**Danio rerio 26S proteasome non-ATPase regulatory subunit 2 (A0A0R4IFL5)**

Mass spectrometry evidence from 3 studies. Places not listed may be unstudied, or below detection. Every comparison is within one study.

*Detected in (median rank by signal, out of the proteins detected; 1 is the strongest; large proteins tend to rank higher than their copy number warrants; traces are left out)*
larva; #550 of 6000 (1 study)
larval trunk; #1000 of 5700 (1 study)
eye; #1300 of 2700 (1 study)